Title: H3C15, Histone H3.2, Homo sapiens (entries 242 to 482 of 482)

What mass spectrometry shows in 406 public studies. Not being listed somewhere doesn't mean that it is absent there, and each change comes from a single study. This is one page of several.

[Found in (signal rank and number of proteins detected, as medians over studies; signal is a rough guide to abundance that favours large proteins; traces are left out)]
nasal epithelium ALI culture (Homo sapiens with Severe acute respiratory syndrome coronavirus 2) [#1400 of 4300 (1 study)]
MEL202 R625G-DEG cells [#1900 of 7900 (1 study)]
HT-1080 cells [#1800 of 6500 (2 studies, 4 to 3600)]
UM-UC-3 cells [#1600 of 5200 (1 study)]
bone marrow leukemic blasts [#1100 of 2200 (1 study)]
prostate tumor xenograft [#890 of 1500 (1 study)]
MDA-MB-468 cells [#1600 of 5000 (2 studies, 16 to 3200)]
low-grade serous ovarian carcinoma cell lines [#1800 of 5500 (1 study)]
T-ALL cells [#2100 of 7500 (1 study)]
A2780 cells [#2100 of 7600 (2 studies, 4 to 4200)]
OVCAR-3 cells [#2300 of 8700 (2 studies, 90 to 4500)]
glioma stem cells [#1500 of 3600 (1 study)]
RH36 cells [#1700 of 4300 (1 study)]
SW620 cells [#2400 of 7900 (1 study)]
DKFZ-BT40 cells [#2000 of 5600 (1 study)]
Panc-1 cells [#2300 of 6600 (3 studies, 1500 to 3100)]
sonicate fluid [#1500 of 2700 (1 study)]
SK-BR-3 cells [#2000 of 4400 (2 studies, 15 to 3900)]
hepatic stellate cells [#2400 of 6400 (1 study)]
MCF10A cells [#2700 of 8400 (2 studies, 130 to 5300)]
cervical squamous cell carcinoma cells [#2500 of 6300 (1 study)]
DKFZ-BT66 cells [#2400 of 5700 (1 study)]
A1847 cells [#2100 of 4400 (1 study)]
WI-38 cells [#1600 of 2500 (1 study)]
pancreas [#1600 of 2600 (2 studies, 1600 to 1700)]
ovarian clear cell carcinoma cells [#2500 of 6100 (1 study)]
keratinocytes [#2100 of 4300 (1 study)]
acute myeloid leukemia cells [#2200 of 4300 (1 study)]
induced neurons [#2400 of 4800 (2 studies, 1800 to 3000)]
HPNE cells [#2500 of 4900 (1 study)]
KYSE-270 cells [#3400 of 8300 (1 study)]
tumor pericytes [#2900 of 5600 (1 study)]
RD cells [#3600 of 7700 (2 studies, 1800 to 5400)]
HT-29 cells [#4100 of 9100 (3 studies, 5 to 6300)]
HFFF-TERT fibroblasts (Homo sapiens with human cytomegalovirus) [#3300 of 5800 (1 study)]
melanoma [#3800 of 7300 (1 study)]
proximal tubular epithelial cells [#3600 of 6400 (1 study)]
craniopharyngioma [#3300 of 5300 (1 study)]
exocrine pancreas parenchyma [#3600 of 5900 (1 study)]
cultured adipocytes [#3600 of 6000 (1 study)]
MDA-MB-231-LM2 cells [#3600 of 5600 (1 study)]
aortic smooth muscle cells [#3600 of 5300 (1 study)]
TT cells [#4500 of 8100 (1 study)]
MCF7 and T47D cells [#4300 of 7400 (1 study)]
BT-20 cells [#4500 of 8100 (1 study)]
kidney cortex [#4300 of 6200 (1 study)]

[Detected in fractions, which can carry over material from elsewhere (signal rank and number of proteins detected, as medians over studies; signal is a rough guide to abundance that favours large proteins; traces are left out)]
MDA-MB-231 cells, nucleus [#2 of 4600 (1 study)]
K562 cells, mitochondria insoluble fraction [#2 of 2700 (1 study)]
apoptotic bodies, extracellular vesicles [#3 of 2200 (1 study)]
T cells, extracellular vesicles [#2 of 560 (1 study)]
SU-DHL-5 cells, chromatin [#5 of 3400 (1 study)]
HEK293 cells, Sarkosyl-soluble fraction [#5 of 3300 (1 study)]
K562 cells, mitochondria soluble fraction [#5 of 2200 (1 study)]
16HBE14o- cells, microvesicles [#7 of 3800 (1 study)]
HCT116 cells, extracellular vesicles [#4 of 630 (1 study)]
SUM159PT cells, lipid droplets [#4 of 620 (1 study)]
RPE1 cells, DNA-protein cross-links [#8 of 2200 (1 study)]
breast cancer bone metastatic cells, Dact1 condensates [#6 of 1100 (1 study)]
neuroblastoma xenograft, plasma membrane [#12 of 4300 (1 study)]
brain microvascular endothelial cells, extracellular vesicles [#8 of 1500 (1 study)]
CD8+ T cells, extracellular vesicles [#5 of 580 (1 study)]
HEK293T cells, SDS-insoluble fraction [#4 of 280 (1 study)]
NCCIT cells, membranes [#18 of 3400 (1 study)]
naive pluripotent stem cells, chromatin [#25 of 5600 (1 study)]
16HBE14o- cells, microvesicles (Homo sapiens with Mycobacteroides abscessus) [#23 of 4500 (1 study)]
PNT2 cells, membranes [#19 of 3000 (1 study)]
natural killer cells, extracellular vesicles [#10 of 700 (1 study)]
brain microvascular endothelial cells, extracellular vesicles (Homo sapiens with Escherichia coli) [#14 of 1200 (1 study)]
KBM-7 cells, chromatin [#24 of 3200 (1 study)]
HEK293 cells, extracellular vesicles [#14 of 770 (1 study)]
MDA-MB-231 cells, cytosol [#33 of 4200 (1 study)]
C91/PL cells, virions (Homo sapiens with Human T-lymphotropic virus 1) [#26 of 2100 (1 study)]
U2OS cells, SDS-insoluble fraction [#19 of 1000 (1 study)]
regulatory T cells, extracellular vesicles [#18 of 840 (1 study)]
wound fluid, peptide fraction (<30 kDa filtrate) [#18 of 840 (1 study)]
MDA-MB-231 cells, extracellular vesicles [#22 of 860 (5 studies, 13 to 78)]
RS4;11 cells, cell surface [#39 of 2600 (1 study)]
CD4+ T cells, extracellular vesicles [#28 of 1000 (1 study)]
HT-1197 cells, amyloid fraction [#36 of 1500 (1 study)]
SK-MEL-147 cells, extracellular vesicles [#21 of 500 (1 study)]
rhabdomyosarcoma cells, membranes [#66 of 4500 (1 study)]
MDA-MB-231 cells, exosomes [#26 of 530 (1 study)]
pancreatic cancer stem cells, culture medium [#45 of 1400 (1 study)]
SUP-B15 cells, cell surface [#59 of 2300 (1 study)]
MM.1S cells, cell surface [#68 of 2900 (1 study)]
MOLM-14 cells, extracellular vesicles [#69 of 2800 (1 study)]
TOM-1 cells, cell surface [#63 of 2300 (1 study)]
myoblasts, membranes [#77 of 3000 (1 study)]
SK-BR-3 cells, membranes [#72 of 2500 (1 study)]
U2OS cells, microtubule-enriched residue [#79 of 2800 (1 study)]
AMO-1 cells, cell surface [#85 of 3300 (3 studies, 61 to 97)]
SEM cells, cell surface [#74 of 2400 (1 study)]
subventricular zone, extracellular matrix [#42 of 700 (1 study)]
MRC-5 cells, membranes [#84 of 2800 (1 study)]
lung scaffold, decellularized extracellular matrix [#35 of 480 (1 study)]
pancreatic cancer cells, culture medium [#62 of 1300 (1 study)]
BV-173 cells, cell surface [#87 of 2500 (1 study)]
RPMI 8226 cells, cell surface [#100 of 2900 (2 studies, 79 to 120)]
HCT116 cells, mitochondria [#99 of 2700 (1 study)]
REH cells, cell surface [#91 of 2300 (1 study)]
BEL-1 cells, cell surface [#95 of 2300 (1 study)]
Jurkat cells, extracellular vesicles [#110 of 3100 (2 studies, 16 to 210)]
umbilical cord mesenchymal stem cells, extracellular vesicles [#26 of 120 (1 study)]
KOPN-8 cells, cell surface [#110 of 2100 (1 study)]
frontal cortex, extracellular matrix [#75 of 900 (1 study)]
EBV B lymphoblastoid cells, cell surface [#140 of 2700 (1 study)]
neutrophils, cytosol [#110 of 1500 (1 study)]
THP-1 cells, culture medium [#140 of 2000 (1 study)]
Huh7 cells, polysomes (Homo sapiens with Poliovirus) [#97 of 990 (1 study)]
Huh7 cells, polysomes [#120 of 990 (1 study)]
Caco-2 cells, membranes [#220 of 2600 (1 study)]
ascites, extracellular vesicles [#180 of 1500 (1 study)]
Huh7 cells, polysomes (Homo sapiens with Zika virus) [#150 of 960 (1 study)]
HCT116 cells, membranes [#330 of 3800 (1 study)]
HEK293T cells, culture medium [#210 of 1600 (1 study)]
JEG-3 cells, extracellular vesicles [#220 of 1600 (1 study)]
MIHA cells, extracellular vesicles [#240 of 1800 (1 study)]
MCF10A cells, extracellular vesicles [#300 of 1500 (2 studies, 10 to 600)]
HEK293 cells, polysome fractions 9-10 [#440 of 2900 (1 study)]
HEK293 cells, culture medium [#300 of 1300 (1 study)]
fetal cortex cerebroids, cellular CHAPS-soluble fraction [#440 of 2700 (1 study)]
HEK293 cells, polysome fractions 11-20 [#430 of 2300 (1 study)]
HEK293 cells, cytosol [#580 of 3500 (1 study)]
MHCC97L cells, extracellular vesicles [#380 of 1500 (1 study)]
HS-5 cells, culture medium [#440 of 1900 (1 study)]
MHCCLM3 cells, extracellular vesicles [#410 of 1500 (1 study)]
seminal plasma, extracellular vesicles [#500 of 2200 (1 study)]
JEG-3 cells, extracellular vesicles (Homo sapiens with Zika virus) [#470 of 1600 (1 study)]
HCT116 cells, culture medium [#590 of 2500 (1 study)]
cerebral cortex, microvessels [#1300 of 6100 (1 study)]

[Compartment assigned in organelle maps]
nucleus [HEK293 cells, SGBS preadipocytes]
chromatin [A549 cells]
actin cytoskeleton, cytosol (UniProt gives nucleus and chromosome) [HEK293 cells]

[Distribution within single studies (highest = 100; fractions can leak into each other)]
RS4;11 cells cell surface 100, TOM-1 cells cell surface 89, SUP-B15 cells cell surface 80, SEM cells cell surface 68, down to KOPN-8 cells cell surface 29
ML-2 cells 100, SD-1 cells 68, HL-60 cells 62, PLB-985 cells 61, down to SET-2 cells 28
PNT2 cells membranes 100, SK-BR-3 cells membranes 32, Caco-2 cells membranes 16
stromal vascular fraction 100, white adipose tissue 17
SNU-387 cells 100, PH5CH hepatocytes 74, HepG2 cells 58, Huh7 cells 57, down to SNU-182 cells 33
PH5CH-LTm cells 100, PH5CM-LTb1 cells 94, SNU-387 cells 86, PH5CH cells 64, down to SNU-182 cells 29
NBL-S cells 100, SH-SY5Y cells 39
fractions of neural stem cells: nucleus 100, cytosol 12, whole 8
fractions of DiFi cells: heavy extracellular vesicles 100, non-vesicular fraction 9, extracellular vesicles 8
fractions of MDA-MB-231 cells: small extracellular vesicles 100, large extracellular vesicles 19, blebbisomes 12, motile vesicles 11

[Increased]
high-abundance-protein-depleted serum from adult humans; COVID-19 patients vs healthy controls: 1.6× (n=7)
extracellular vesicles isolated by size-exclusion chromatography from bronchoalveolar lavage fluid of adults; COPD patients vs healthy controls: 4.7× (n=11)
human C3A hepatocellular carcinoma cells; 3D culture vs 2D culture: 1.8× (n=3)
brain microvessels isolated from post-mortem human cortex; development group (neonates and infants) vs children and adults: 8× (n=10)
formalin-fixed paraffin-embedded tissue from colorectal cancer patients; primary colorectal cancer tumour vs normal colon tissue: 1.7× (n=16)
cultured human cells; covalent PIN1 inhibitor CL74 vs DMSO: 1.5× (n=2)
human foreskin fibroblasts (HFF); 10 uM niclosamide vs DMSO: 2× (n=3, technical repeats)
human HEK293 cells; MRPS27 knockout vs wild type: 1.7× (n=4)
mitochondria isolated from human HEK293 cells; YME1L siRNA vs control siRNA, in wild type: 1.8× (n=3)
intestinal biopsies (ileum or colon) from newly diagnosed, treatment-naive patients and healthy controls; Crohn's disease vs healthy control: 1.6× (n=67)
human NGN3-inducible iPSC-derived neurons (NGN3m line) differentiated in culture; day 1 vs day 0 of doxycycline-induced NGN3 differentiation: quantified only in Day 1 (n=3)
human NGN3-inducible iPSC-derived neurons (NGN3m line) differentiated in culture; day 3 vs day 0 of doxycycline-induced NGN3 differentiation: quantified only in Day 3 (n=3)
human NGN3-inducible iPSC-derived neurons (NGN3m line) differentiated in culture; day 5 vs day 0 of doxycycline-induced NGN3 differentiation: quantified only in Day 5 (n=3)
human Ff-I01 iPSCs differentiated into hepatocyte-like cells in 2D culture; day 11 of differentiation vs day 0 iPSCs: 1.9× (n=3)
immortalized human KM155C25 skeletal muscle satellite cells; differentiation day 1 (24 h) vs proliferating myoblasts (day -1): 1.3× (n=3)
WHO grade I meningioma tumour tissue from patients; formalin-fixed paraffin-embedded vs fresh frozen preservation: 3.4× (n=8)
human MOLM-14 acute myeloid leukemia cells; 100 nM crenolanib vs DMSO control: 1.5× (n=3)
human MOLM-14 acute myeloid leukemia cells; crenolanib plus HPI-1 combination vs DMSO control: 1.3× (n=3)
immortalized human skeletal muscle cells (7304.1 line) in differentiation medium vs immortalized human skeletal muscle cells (7304.1 line) in proliferation medium; differentiation medium vs proliferation medium: 1.5× (n=3)
neural progenitor cells differentiated from human induced pluripotent stem cells vs human induced pluripotent stem cells; neural progenitor cells vs pluripotent stem cells: 4.3× (n=6)
formalin-fixed paraffin-embedded pancreas tissue from people; acinar cell carcinoma vs normal: 1.7× (n=9)
formalin-fixed paraffin-embedded pancreas tissue from people; pancreatoblastoma vs normal: 8.4× (n=9)
formalin-fixed paraffin-embedded pancreas tissue from people; pancreatic ductal adenocarcinoma vs normal: 2.3× (n=9)
formalin-fixed paraffin-embedded pancreas tissue from people; pancreatoblastoma vs acinar cell carcinoma: 4.3× (n=10)
human pluripotent stem cells differentiating into cerebral organoids; 4 days vs 0 min of differentiation: 1.5× (n=4)
human pluripotent stem cells differentiating into cerebral organoids; 8 days vs 0 min of differentiation: 1.7× (n=4)
human SW620 colorectal adenocarcinoma cells vs human SW480 colorectal adenocarcinoma cells; SW620 vs SW480 cells: 1.4× (n=3)
culture supernatant of human THP-1 cells; TNF plus cycloheximide (24 h) vs before treatment: 2.5× (n=4)
PMA-differentiated human THP-1 macrophages; MVA infection (12 h) vs mock-infected (12 h): 1.4× (n=2)
serum-free conditioned medium from PMA-differentiated human THP-1 macrophages; M1 polarisation (IFN-γ and LPS) vs unpolarised M0: 2.1× (n=3)
XRNAX interphase extracts from KSHV-infected human TREx-BCBL1-RTA cells; lytic reactivation vs latent, both UV-crosslinked: 2.9× (n=2)

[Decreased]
human A1847 ovarian cancer cells; dBET6-resistant vs parental: 11× (n=4)
human A1847 ovarian cancer cells; thalidomide-degrader-resistant vs parental: 9× (n=4)
purified Chlamydia trachomatis L2 elementary bodies after incubation with human serum; normal human serum vs heat-inactivated human serum: 2.9× (n=3)
human EW-1 Ewing sarcoma cells with doxycycline-inducible EWSR1-FLI1 shRNA; doxycycline-induced EWSR1-FLI1 knockdown vs untreated: 1.6× (n=3)
human EW-7 Ewing sarcoma cells with doxycycline-inducible EWSR1-FLI1 shRNA; doxycycline-induced EWSR1-FLI1 knockdown vs untreated: 1.6× (n=3)
human HAP1 cells; USP18 knockout vs wild type, both treated with IFN: 3.2× (n=3)
human HAP1 cells; IFNα2a vs untreated, in USP18 knockout: 2× (n=3)
human HEK293T cells; chronic heat stress 39 °C for 4 days vs 37 °C, Hsp90α knockout: 2.3× (n=3)
human Huh7 hepatoma cells; 10 mM FAC with copper vs untreated: 1.7× (n=4)
small extracellular vesicles from the supernatant of human iPSC-derived astrocytes; JC polyomavirus infection (day 21) vs mock infection: 3.3× (n=4)
human JeKo-1 mantle cell lymphoma cells with CRISPR activation; RNF19B activation vs non-targeting control, both after CTL019 CAR-T cells: 1.7× (n=3)
lysosomes isolated by Lyso-IP from human K562 CRISPRi cells (total lysosomal extract); MYLIP knockdown vs non-targeting control: 1.6× (n=3)
lysosomes isolated by Lyso-IP from human K562 CRISPRi cells (total lysosomal extract); ATP6V1E1 knockdown vs non-targeting control: 3.2× (n=3)
human MHH-ES-1 Ewing sarcoma cells with doxycycline-inducible EWSR1-FLI1 shRNA; doxycycline-induced EWSR1-FLI1 knockdown vs untreated: 1.7× (n=3)
human MIA PaCa-2 pancreatic cancer cells; P3H1 siRNA vs control siRNA: 2.4× (n=3)
human MKL-1 Merkel cell carcinoma cells; TA shRNA knockdown vs wild type (10 days): 1.8× (n=3)
human MO3.13 oligodendroglial cell line; PMA vs untreated: 1.6× (n=3)
primary human myotubes differentiated in culture from skeletal muscle myoblasts in serum-free medium; IGF1 supplementation vs none, day 3 of differentiation: 1.7× (n=4)
primary human myotubes differentiated in culture from skeletal muscle myoblasts in serum-free medium; IGF1 supplementation vs none, day 5 of differentiation: 1.7× (n=4)
primary human myotubes differentiated in culture from skeletal muscle myoblasts in serum-free medium; IGF1 supplementation vs none, day 7 of differentiation: 2× (n=4)
primary human myotubes differentiated in culture from skeletal muscle myoblasts in serum-free medium; IGF1 supplementation vs none, day 8 of differentiation: 1.7× (n=4); this study has 2 more such comparisons
human PaTu-8902 pancreatic cancer cells; 5 uM brequinar (7 days) vs DMSO: 1.6× (n=3)
human ReNcell neural stem cells differentiated into neurons; day 18 vs day 0 of neuronal induction, 2D culture: 1.5× (n=2)
human SUM159 breast cancer cells; MZ1-resistant vs parental: 5.5× (n=4)
serum-free conditioned medium from PMA-differentiated human THP-1 macrophages; M2 polarisation (IL-4 and IL-13) vs unpolarised M0: 2.3× (n=3)
human WPMY-1 prostate stromal cells; miR-141 overexpression vs scrambled control: 1.8× (n=3)

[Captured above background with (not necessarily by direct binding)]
extracellular vesicles from primary human adipose-derived stem/stromal cells cultured in serum-free medium vs conditioned medium of primary human adipose-derived stem/stromal cells cultured in serum-free medium; extracellular vesicles vs conditioned medium: 5.9× (n=3)
neutravidin pull-downs of clicked probe-labeled proteins from human epithelial cancer cells; x-alk-TA probe with UV vs without UV: 2.4× (n=4)
streptavidin pull-downs of BioID-labelled proteins from human Flp-In T-REx 293 cells; PIH1D1 BioID vs EGFP BioID, with FBS: 2.9× (n=3)
streptavidin pull-downs of BioID-labelled proteins from human Flp-In T-REx 293 cells; PIH1D1 BioID vs EGFP BioID, starvation: 2.3× (n=3)
anti-FLAG pull-downs from human HEK293T cells; wild-type 3xFLAG-RPAP3 pull-down vs empty FLAG vector: 2.6× (n=3)
Strep-Tactin pull-downs from human HEK293T whole cell extract; Strep-tagged ubiquitin pull-down vs empty beads: 3.9× (n=3)
anti-FLAG pull-downs from human HEK293T cells transiently transfected with 3xFLAG constructs; 3xFLAG-DIDO1 pull-down vs empty vector: 66× (n=3)
anti-FLAG pull-downs from human HEK293T cells transiently transfected with 3xFLAG constructs; 3xFLAG-DIDO2 pull-down vs empty vector: 30× (n=3)
anti-FLAG pull-downs from human HEK293T cells transiently transfected with 3xFLAG constructs; 3xFLAG-DIDO3 pull-down vs empty vector: 36× (n=3)
anti-FLAG pull-downs from human HEK293T cells transiently transfected with 3xFLAG constructs; 3xFLAG-DIDO3 ΔSPOC pull-down vs empty vector: 44× (n=3)
streptavidin pull-downs of miniTurbo proximity labelling in human KBM7 cells; BLK-miniTurbo pull-down vs GFP-miniTurbo, both DMSO: 2.1× (n=3)
His6-tagged bait pull-downs on m-IMAC columns from human MCF-7 cell lysate; His6-Max pull-down vs His6-GFP control pull-down: 8.3× (n=3, technical repeats)
nucleic acid affinity pull-downs from lysates of human THP-1 cells; poly(I:C) vs poly(C): 2.3× (n=4)
nucleic acid affinity pull-downs from lysates of human THP-1 cells; double-stranded ISD vs single-stranded ISD DNA: 2.7× (n=3)
EdU-labelled nascent chromatin captured by iPOC from human U2OS cells; EdU-labelled nascent chromatin capture vs no-EdU control: 18× (n=6)
anti-GFP nanobody pull-downs from nuclear extracts of human U2OS cells; YFP-PML pull-down vs wild-type control pull-down, both untreated: 3.1× (n=4)
anti-GFP pull-downs from human U2OS cells; GFP-TPX2 pull-down vs GFP alone: 35× (n=3)

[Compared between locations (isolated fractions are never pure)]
Homo sapiens ascites; EV-rich SEC fraction vs bulk protein SEC fraction: 6.3× higher (n=12)
Homo sapiens CD4+ T cells; nucleus vs cytosol, resting cells: 6.1× higher (n=3)
conditioned medium of human DiFi colorectal cancer cells; supermeres vs extracellular vesicle pellet, 3D culture: 3.1× lower (n=3)
conditioned medium of human DiFi colorectal cancer cells grown in a 3D hollow-fiber bioreactor; heavy EVs vs small EVs: 17× higher (n=4)
extracellular vesicles from conditioned medium of human Jurkat cells; 100,000 g pellet vs 10,000 g pellet: 7.1× higher (n=3)
extracellular vesicles from human MDA-MB-231 breast cancer cells; MoVes vs small EVs: 8.9× lower (n=3)
serum-free conditioned medium of human MRC5 lung fibroblasts; extracellular vesicle fraction vs soluble factor fraction: 8.9× higher (n=5)
human neural stem cells; nucleus vs whole cell input: 12× higher (n=4)
human neural stem cells; nucleus vs cytosol: 8.4× higher (n=4)
Homo sapiens; ductal organoids vs exocrine tissue: 33× higher (n=2)
Homo sapiens cell surface; RS4;11 B-ALL cells vs EBV B lymphoblastoid cells: 2.8× higher (n=3)
Homo sapiens; SCC-25 cells vs HSC-6 cells: 1.9× lower (n=3)
Homo sapiens; whole adipose tissue vs stromal vascular fraction: 5.4× lower (n=7)

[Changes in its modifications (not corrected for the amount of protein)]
K24 ubiquitylation (diGly remnant) (Q71DI3): human HAP1 cells; azacytidine (4 h) vs cytidine (4 h): 3.4× higher (n=3)
S29 phosphorylation (Q71DI3): human BL-2 Burkitt lymphoma cells; 30 min anti-IgM stimulation vs unstimulated, both with DMSO solvent: 3× lower (n=2)
S29 phosphorylation (Q71DI3): human Jurkat T cells; activation for 15 min vs unstimulated: 3.2× lower (n=3)
S29 phosphorylation (Q71DI3): human PANC-1 pancreatic carcinoma cells; vvDD-IL2 vaccinia virus infection vs mock: 1.9× lower (n=4)
S29 phosphorylation (Q71DI3): human RPE-1 retinal pigment epithelial cells; DYRK1A(WT)-SFB overexpression vs parental: 4.1× lower (n=4)
S29 phosphorylation (Q71DI3): human RPE-1 retinal pigment epithelial cells; kinase-dead DYRK1A(K188R)-SFB vs wild-type DYRK1A-SFB overexpression: 4.2× higher (n=4)
S58 phosphorylation (Q71DI3): human RPE-1 retinal pigment epithelial cells; DYRK1A(WT)-SFB overexpression vs parental: 2.4× lower (n=4)
S58 phosphorylation (Q71DI3): human RPE-1 retinal pigment epithelial cells; kinase-dead DYRK1A(K188R)-SFB vs wild-type DYRK1A-SFB overexpression: 1.4× higher (n=4)
S58 phosphorylation (Q71DI3): human pluripotent stem cells differentiating into cerebral organoids; 4 days vs 0 min of differentiation: 1.6× higher (n=4)
S58 phosphorylation (Q71DI3): human pluripotent stem cells differentiating into cerebral organoids; 8 days vs 0 min of differentiation: 2.1× higher (n=4)
T81 phosphorylation (Q71DI3): human BL-2 Burkitt lymphoma cells; 30 min anti-IgM stimulation vs unstimulated, both with DMSO solvent: 1.5× lower (n=2)